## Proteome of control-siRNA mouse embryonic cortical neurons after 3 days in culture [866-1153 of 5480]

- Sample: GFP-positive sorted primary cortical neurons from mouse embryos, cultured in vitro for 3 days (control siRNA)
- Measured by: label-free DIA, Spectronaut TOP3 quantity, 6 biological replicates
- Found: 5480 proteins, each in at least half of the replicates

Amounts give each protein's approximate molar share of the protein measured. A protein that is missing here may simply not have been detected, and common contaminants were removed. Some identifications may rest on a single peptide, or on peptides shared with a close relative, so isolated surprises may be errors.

Timm9 (Mitochondrial import inner membrane translocase subunit Tim9): 0.023%; Serpinh1 (Serpin H1): 0.023%; Prep (Prolyl endopeptidase): 0.023%; Cnn3 (Calponin-3): 0.023%; Pgam5 (Serine/threonine-protein phosphatase PGAM5, mitochondrial): 0.023%; Csnk2a1 (Casein kinase II subunit alpha): 0.022%; Qsox2 (Sulfhydryl oxidase 2): 0.022%; Ndrg2 (Protein NDRG2): 0.022%; Ylpm1 (YLP motif-containing protein 1): 0.022%; Sccpdh (Saccharopine dehydrogenase-like oxidoreductase): 0.022%; Pacs1 (Phosphofurin acidic cluster sorting protein 1): 0.022%; Atp1a1 (Sodium/potassium-transporting ATPase subunit alpha-1): 0.022%; Znf512 (Zinc finger protein 512): 0.022%; Rab18 (Ras-related protein Rab-18): 0.022%.
Naa15 (N-alpha-acetyltransferase 15, NatA auxiliary subunit): 0.022%; Xrn2 (5'-3' exoribonuclease 2): 0.022%; Myg1 (MYG1 exonuclease): 0.022%; Ythdf2 (YTH domain-containing family protein 2): 0.022%; Efl1 (Elongation factor-like GTPase 1): 0.022%; Dctn3 (Dynactin subunit 3): 0.022%; Tmx1 (Thioredoxin-related transmembrane protein 1): 0.022%; Ipo5 (Importin-5): 0.022%; Dbt (Lipoamide acyltransferase component of branched-chain alpha-keto acid dehydrogenase complex, mitochondrial): 0.022%; Kif2a (Kinesin-like protein KIF2A): 0.022%; Rbm12 (RNA-binding protein 12): 0.022%; Rpl24 (Large ribosomal subunit protein eL24): 0.022%; Klc2 (Kinesin light chain 2): 0.022%; Psmd6 (26S proteasome non-ATPase regulatory subunit 6): 0.022%.
Snrpd1 (Small nuclear ribonucleoprotein Sm D1): 0.022%; Mecp2 (Methyl-CpG-binding protein 2): 0.022%; Erlin2 (Erlin-2): 0.022%; Atp6v0d1 (V-type proton ATPase subunit d 1): 0.022%; Pfdn6 (Prefoldin subunit 6): 0.022%; Baz1b (Tyrosine-protein kinase BAZ1B): 0.022%; Pfas (Phosphoribosylformylglycinamidine synthase): 0.022%; Uso1 (General vesicular transport factor p115): 0.022%; Lima1 (LIM domain and actin-binding protein 1): 0.022%; Kars1 (Lysine--tRNA ligase): 0.021%; Parp1 (Poly [ADP-ribose] polymerase 1): 0.021%; Hsd17b10 (3-hydroxyacyl-CoA dehydrogenase type-2): 0.021%; Ndufa10 (NADH dehydrogenase [ubiquinone] 1 alpha subcomplex subunit 10, mitochondrial): 0.021%; Nova1 (RNA-binding protein Nova-1): 0.021%.
Larp1 (La-related protein 1): 0.021%; Psmd1 (26S proteasome non-ATPase regulatory subunit 1): 0.021%; Snd1 (Staphylococcal nuclease domain-containing protein 1): 0.021%; Rpl15 (Large ribosomal subunit protein eL15): 0.021%; Stoml2 (Stomatin-like protein 2, mitochondrial): 0.021%; Smarce1 (SWI/SNF-related matrix-associated actin-dependent regulator of chromatin subfamily E member 1): 0.021%; Mat2a (S-adenosylmethionine synthase isoform type-2): 0.021%; Eif6 (Eukaryotic translation initiation factor 6): 0.021%; Pin4 (Peptidyl-prolyl cis-trans isomerase NIMA-interacting 4): 0.021%; Camkk2 (Calcium/calmodulin-dependent protein kinase kinase 2): 0.021%; Ddt (D-dopachrome decarboxylase): 0.021%; Arf5 (ADP-ribosylation factor 5): 0.021%; Dctn1 (Dynactin subunit 1): 0.021%; Sf3b6 (Splicing factor 3B subunit 6): 0.021%.
Aldh1l2 (Mitochondrial 10-formyltetrahydrofolate dehydrogenase): 0.021%; Snx12 (Sorting nexin-12): 0.021%; Cisd1 (CDGSH iron-sulfur domain-containing protein 1): 0.021%; Dpy30 (Protein dpy-30 homolog): 0.021%; Dynll2 (Dynein light chain 2, cytoplasmic): 0.021%; Nedd4 (E3 ubiquitin-protein ligase NEDD4): 0.021%; Snf8 (Vacuolar-sorting protein SNF8): 0.021%; Acadsb (Short/branched chain specific acyl-CoA dehydrogenase, mitochondrial): 0.021%; Pdxp (Chronophin): 0.021%; Dnpep (Aspartyl aminopeptidase): 0.021%; Cherp (Calcium homeostasis endoplasmic reticulum protein): 0.021%; Ubqln1 (Ubiquilin-1): 0.021%; Ubl7 (Ubiquitin-like protein 7): 0.021%; Eloc (Elongin-C): 0.021%.
Gdpd1 (Lysophospholipase D GDPD1): 0.021%; Ptpa (Serine/threonine-protein phosphatase 2A activator): 0.021%; Dhfr (Dihydrofolate reductase): 0.02%; Strbp (Spermatid perinuclear RNA-binding protein): 0.02%; Wars1 (Tryptophan--tRNA ligase, cytoplasmic): 0.02%; Hnrnpll (Heterogeneous nuclear ribonucleoprotein L-like): 0.02%; Cltb (Clathrin light chain B): 0.02%; Vapb (Vesicle-associated membrane protein-associated protein B): 0.02%; Nsd1 (Histone-lysine N-methyltransferase, H3 lysine-36 specific): 0.02%; Gsto1 (Glutathione S-transferase omega-1): 0.02%; Sfxn1 (Sideroflexin-1): 0.02%; Tomm22 (Mitochondrial import receptor subunit TOM22 homolog): 0.02%; Ddx46 (Probable ATP-dependent RNA helicase DDX46): 0.02%; Zfr (Zinc finger RNA-binding protein): 0.02%.
Ccar1 (Cell division cycle and apoptosis regulator protein 1): 0.02%; Ociad1 (OCIA domain-containing protein 1): 0.02%; Mars1 (Methionine--tRNA ligase, cytoplasmic): 0.02%; Pc (Pyruvate carboxylase, mitochondrial): 0.02%; S100a6 (Protein S100-A6): 0.02%; Snx6 (Sorting nexin-6): 0.02%; Lta4h (Leukotriene A-4 hydrolase): 0.02%; Zc3h18 (Zinc finger CCCH domain-containing protein 18): 0.02%; Itsn1 (Intersectin-1): 0.02%; Rbm8a (RNA-binding protein 8A): 0.02%; Tia1 (Cytotoxic granule associated RNA binding protein TIA1): 0.02%; Rpn2 (Dolichyl-diphosphooligosaccharide--protein glycosyltransferase subunit 2): 0.02%; Actr1a (Alpha-centractin): 0.02%; Armc10 (Armadillo repeat-containing protein 10): 0.02%.
Vdac3 (Non-selective voltage-gated ion channel VDAC3): 0.02%; Psmc6 (26S proteasome regulatory subunit 10B): 0.02%; Timm13 (Mitochondrial import inner membrane translocase subunit Tim13): 0.02%; Ube2d2 (Ubiquitin-conjugating enzyme E2 D2): 0.02%; Vps26b (Vacuolar protein sorting-associated protein 26B): 0.02%; Sec61b (Protein transport protein Sec61 subunit beta): 0.02%; Slc25a11 (Mitochondrial 2-oxoglutarate/malate carrier protein): 0.02%; Pfdn5 (Prefoldin subunit 5): 0.02%; Gns (N-acetylglucosamine-6-sulfatase): 0.02%; Rab11fip1 (Rab11 family-interacting protein 1): 0.02%; Cox7a2 (Cytochrome c oxidase subunit 7A2, mitochondrial): 0.02%; Pycr3 (Pyrroline-5-carboxylate reductase 3): 0.02%; Pfn1 (Profilin-1): 0.02%; Enah (Protein enabled homolog): 0.02%.
Pgap1 (GPI inositol-deacylase): 0.02%; Wdr82 (WD repeat-containing protein 82): 0.02%; Aifm1 (Apoptosis-inducing factor 1, mitochondrial): 0.02%; Phf20l1 (PHD finger protein 20-like protein 1): 0.02%; Prpf31 (U4/U6 small nuclear ribonucleoprotein Prp31): 0.02%; Ncbp1 (Nuclear cap-binding protein subunit 1): 0.02%; Prpf40a (Pre-mRNA-processing factor 40 homolog A): 0.02%; Myt1l (Myelin transcription factor 1-like protein): 0.02%; Ahsa2 (Activator of 90 kDa heat shock protein ATPase homolog 2): 0.02%; Fam98b (Protein FAM98B): 0.02%; Eps15l1 (Epidermal growth factor receptor substrate 15-like 1): 0.02%; Mcm5 (DNA replication licensing factor MCM5): 0.02%; Pds5a (Sister chromatid cohesion protein PDS5 homolog A): 0.02%; Apoo (MICOS complex subunit Mic26): 0.02%.
Copz1 (Coatomer subunit zeta-1): 0.02%; Snrnp200 (U5 small nuclear ribonucleoprotein 200 kDa helicase): 0.019%; Anp32b (Acidic leucine-rich nuclear phosphoprotein 32 family member B): 0.019%; Ncbp2 (Nuclear cap-binding protein subunit 2): 0.019%; C1qbp (Complement component 1 Q subcomponent-binding protein, mitochondrial): 0.019%; Ppp1r9b (Neurabin-2): 0.019%; Nfia (Nuclear factor 1 A-type): 0.019%; Rangap1 (Ran GTPase-activating protein 1): 0.019%; Suclg1 (Succinate--CoA ligase [ADP/GDP-forming] subunit alpha, mitochondrial): 0.019%; Rsl1d1 (Ribosomal L1 domain-containing protein 1): 0.019%; Mat2b (Methionine adenosyltransferase 2 subunit beta): 0.019%; Shtn1 (Shootin-1): 0.019%; Anp32e (Acidic leucine-rich nuclear phosphoprotein 32 family member E): 0.019%; Myo5a (Unconventional myosin-Va): 0.019%.
Ndufs4 (NADH dehydrogenase [ubiquinone] iron-sulfur protein 4, mitochondrial): 0.019%; Snrpb2 (U2 small nuclear ribonucleoprotein B''): 0.019%; Ythdf3 (YTH domain-containing family protein 3): 0.019%; Clint1 (Clathrin interactor 1): 0.019%; Gatad2b (Transcriptional repressor p66-beta): 0.019%; Cpsf7 (Cleavage and polyadenylation specificity factor subunit 7): 0.019%; Tiprl (TIP41-like protein): 0.019%; Srgap2 (SLIT-ROBO Rho GTPase-activating protein 2): 0.019%; Ssbp1 (Single-stranded DNA-binding protein, mitochondrial): 0.019%; Ppp1cc (Serine/threonine-protein phosphatase PP1-gamma catalytic subunit): 0.019%; Spcs2 (Signal peptidase complex subunit 2): 0.019%; Rab10 (Ras-related protein Rab-10): 0.019%; Oxsr1 (Serine/threonine-protein kinase OSR1): 0.019%; Telo2 (Telomere length regulation protein TEL2 homolog): 0.019%.
Rps5 (Small ribosomal subunit protein uS7): 0.019%; Clasp1 (CLIP-associating protein 1): 0.019%; Fbxo45 (F-box/SPRY domain-containing protein 1): 0.019%; Rpl18a (Large ribosomal subunit protein eL20): 0.019%; Ppp4r2 (Serine/threonine-protein phosphatase 4 regulatory subunit 2): 0.019%; Grpel1 (GrpE protein homolog 1, mitochondrial): 0.019%; Rars1 (Arginine--tRNA ligase, cytoplasmic): 0.019%; Gar1 (H/ACA ribonucleoprotein complex subunit 1): 0.019%; Ufd1 (Ubiquitin recognition factor in ER-associated degradation protein 1): 0.019%; Ndufb8 (NADH dehydrogenase [ubiquinone] 1 beta subcomplex subunit 8, mitochondrial): 0.019%; Rcc1 (Regulator of chromosome condensation): 0.019%; Sfxn3 (Sideroflexin-3): 0.019%; Lsm6 (U6 snRNA-associated Sm-like protein LSm6): 0.019%; Cap1 (Adenylyl cyclase-associated protein 1): 0.019%.
Arl6ip5 (PRA1 family protein 3): 0.019%; Acad9 (Complex I assembly factor ACAD9, mitochondrial): 0.019%; Ddx39a (ATP-dependent RNA helicase DDX39A): 0.018%; Ube2v2 (Ubiquitin-conjugating enzyme E2 variant 2): 0.018%; Acot7 (Cytosolic acyl coenzyme A thioester hydrolase): 0.018%; Rps17 (Small ribosomal subunit protein eS17): 0.018%; Sec22b (Vesicle-trafficking protein SEC22b): 0.018%; Ppfia2 (Liprin-alpha-2): 0.018%; Prkar2b (cAMP-dependent protein kinase type II-beta regulatory subunit): 0.018%; Usp39 (Ubiquitin carboxyl-terminal hydrolase 39): 0.018%; Clasp2 (CLIP-associating protein 2): 0.018%; Rab1b (Ras-related protein Rab-1B): 0.018%; Adss2 (Adenylosuccinate synthetase isozyme 2): 0.018%; Ncoa5 (Nuclear receptor coactivator 5): 0.018%.
U2surp (U2 snRNP-associated SURP motif-containing protein): 0.018%; Fhl1 (Four and a half LIM domains protein 1): 0.018%; Tsg101 (Tumor susceptibility gene 101 protein): 0.018%; Erp44 (Endoplasmic reticulum resident protein 44): 0.018%; Luc7l (Putative RNA-binding protein Luc7-like 1): 0.018%; Map2k6 (Dual specificity mitogen-activated protein kinase kinase 6): 0.018%; Grcc10 (Protein C10): 0.018%; Mcm2 (DNA replication licensing factor MCM2): 0.018%; Snrnp40 (U5 small nuclear ribonucleoprotein 40 kDa protein): 0.018%; Cxadr (Coxsackievirus and adenovirus receptor homolog): 0.018%; Mta1 (Metastasis-associated protein MTA1): 0.018%; Farsa (Phenylalanine--tRNA ligase alpha subunit): 0.018%; Gdap1 (Ganglioside-induced differentiation-associated protein 1): 0.018%; Fkbp8 (Peptidyl-prolyl cis-trans isomerase FKBP8): 0.018%.
Clip2 (CAP-Gly domain-containing linker protein 2): 0.018%; Cad (Multifunctional protein CAD): 0.018%; Cstf2 (Cleavage stimulation factor subunit 2): 0.018%; Vta1 (Vacuolar protein sorting-associated protein VTA1 homolog): 0.018%; Xpo1 (Exportin-1): 0.018%; Lsm14b (Protein LSM14 homolog B): 0.018%; Bola2 (BolA-like protein 2): 0.018%; Ppm1g (Protein phosphatase 1G): 0.018%; Dr1 (Protein Dr1): 0.018%; Prpf3 (U4/U6 small nuclear ribonucleoprotein Prp3): 0.018%; Xpnpep1 (Xaa-Pro aminopeptidase 1): 0.018%; Sri (Sorcin): 0.018%; Ppp1r2 (Protein phosphatase inhibitor 2): 0.018%; Snrpe (Small nuclear ribonucleoprotein E): 0.018%.
Tpp2 (Tripeptidyl-peptidase 2): 0.018%; Uqcrq (Cytochrome b-c1 complex subunit 8): 0.017%; Csk (Tyrosine-protein kinase CSK): 0.017%; Vps29 (Vacuolar protein sorting-associated protein 29): 0.017%; Rab6a (Ras-related protein Rab-6A): 0.017%; Epm2aip1 (EPM2A-interacting protein 1): 0.017%; Lrpap1 (Alpha-2-macroglobulin receptor-associated protein): 0.017%; Wrnip1 (ATPase WRNIP1): 0.017%; Tpd52l2 (Tumor protein D54): 0.017%; Phf6 (PHD finger protein 6): 0.017%; Cep63 (Centrosomal protein of 63 kDa): 0.017%; Atp6v1h (V-type proton ATPase subunit H): 0.017%; Twf1 (Twinfilin-1): 0.017%; Fkbp2 (Peptidyl-prolyl cis-trans isomerase FKBP2): 0.017%.
Ndufa2 (NADH dehydrogenase [ubiquinone] 1 alpha subcomplex subunit 2): 0.017%; Has1 (Hyaluronan synthase 1): 0.017%; Denr (Density-regulated protein): 0.017%; Drg2 (Developmentally-regulated GTP-binding protein 2): 0.017%; Aacs (Acetoacetyl-CoA synthetase): 0.017%; Mfap1 (Microfibrillar-associated protein 1): 0.017%; Picalm (Phosphatidylinositol-binding clathrin assembly protein): 0.017%; Nes (Nestin): 0.017%; Bax (Apoptosis regulator BAX): 0.017%; Tra2b (Transformer-2 protein homolog beta): 0.017%; Ndufb5 (NADH dehydrogenase [ubiquinone] 1 beta subcomplex subunit 5, mitochondrial): 0.017%; Gmfb (Glia maturation factor beta): 0.017%; Hdlbp (Vigilin): 0.017%; Acyp1 (Acylphosphatase-1): 0.017%.
Champ1 (Chromosome alignment-maintaining phosphoprotein 1): 0.017%; Dnajc7 (DnaJ homolog subfamily C member 7): 0.017%; Palm (Paralemmin-1): 0.017%; Cmc1 (COX assembly mitochondrial protein homolog): 0.017%; Slc7a5 (Large neutral amino acids transporter small subunit 1): 0.017%; Cops4 (COP9 signalosome complex subunit 4): 0.017%; Ipo9 (Importin-9): 0.017%; Impdh2 (Inosine-5'-monophosphate dehydrogenase 2): 0.017%; Pfn2 (Profilin-2): 0.017%; Trir (Telomerase RNA component interacting RNase): 0.017%; Rbm10 (RNA-binding protein 10): 0.017%; Agfg1 (Arf-GAP domain and FG repeat-containing protein 1): 0.017%; Ctnnd1 (Catenin delta-1): 0.017%; Ryr1 (Ryanodine receptor 1): 0.017%.
Tmod2 (Tropomodulin-2): 0.017%; Rpl29 (Large ribosomal subunit protein eL29): 0.017%; Gatd3 (Glutamine amidotransferase-like class 1 domain-containing protein 3, mitochondrial): 0.017%; Ppp1r18 (Phostensin): 0.017%; Eif3e (Eukaryotic translation initiation factor 3 subunit E): 0.017%; Dnajc8 (DnaJ homolog subfamily C member 8): 0.017%; Hadh (Hydroxyacyl-coenzyme A dehydrogenase, mitochondrial): 0.017%; Spin1 (Spindlin-1): 0.017%; Rnf214 (RING finger protein 214): 0.017%; Polr2a (DNA-directed RNA polymerase II subunit RPB1): 0.016%; Creb1 (Cyclic AMP-responsive element-binding protein 1): 0.016%; L3mbtl3 (Lethal(3)malignant brain tumor-like protein 3): 0.016%; Rbm26 (RNA-binding protein 26): 0.016%; Adprh (ADP-ribosylhydrolase ARH1): 0.016%.
Eif2b5 (Translation initiation factor eIF2B subunit epsilon): 0.016%; Tomm34 (Mitochondrial import receptor subunit TOM34): 0.016%; Eef1a2 (Elongation factor 1-alpha 2): 0.016%; Thumpd1 (THUMP domain-containing protein 1): 0.016%; Arpc2 (Actin-related protein 2/3 complex subunit 2): 0.016%; Mpst (3-mercaptopyruvate sulfurtransferase): 0.016%; Nherf1 (Na(+)/H(+) exchange regulatory cofactor NHE-RF1): 0.016%; Necap1 (Adaptin ear-binding coat-associated protein 1): 0.016%; Arhgap1 (Rho GTPase-activating protein 1): 0.016%; Cggbp1 (CGG triplet repeat-binding protein 1): 0.016%; Sh3pxd2a (SH3 and PX domain-containing protein 2A): 0.016%; Ap2s1 (AP-2 complex subunit sigma): 0.016%; Fxr2 (RNA-binding protein FXR2): 0.016%; Csrp1 (Cysteine and glycine-rich protein 1): 0.016%.
Rab3a (Ras-related protein Rab-3A): 0.016%; Ppp1r12a (Protein phosphatase 1 regulatory subunit 12A): 0.016%; Gnaq (Guanine nucleotide-binding protein G(q) subunit alpha): 0.016%; Pnn (Pinin): 0.016%; Ndufv2 (NADH dehydrogenase [ubiquinone] flavoprotein 2, mitochondrial): 0.016%; Rcn2 (Reticulocalbin-2): 0.016%; Nudt3 (Diphosphoinositol polyphosphate phosphohydrolase 1): 0.016%; Fnbp1l (Formin-binding protein 1-like): 0.016%.